## Old versus young liver metabolites in male C57BL/6J mice

Livers were compared between old male C57BL/6J mice (about 18 months) and young ones (about 3 months). Both groups received an intraperitoneal injection of PBS 3 hours before collection. Metabolites were measured by targeted LC-MS/MS in negative ion mode.

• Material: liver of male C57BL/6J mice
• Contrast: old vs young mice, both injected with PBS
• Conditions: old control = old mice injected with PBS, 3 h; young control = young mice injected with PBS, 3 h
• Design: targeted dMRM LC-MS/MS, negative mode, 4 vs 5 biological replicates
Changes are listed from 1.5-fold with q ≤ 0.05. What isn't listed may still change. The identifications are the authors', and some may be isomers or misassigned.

Of 100 compounds compared, none was higher and 2 lower in “old control” than in “young control”.

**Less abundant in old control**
metabolite	factor
trans-4-Hydroxyproline	2×
4-Hydroxyglutamic acid	1.6×

Both metabolites that passed are lower in old liver, and both belong to the same pathway. trans-4-Hydroxyproline comes largely from collagen turnover, and 4-hydroxyglutamic acid is a product of its breakdown.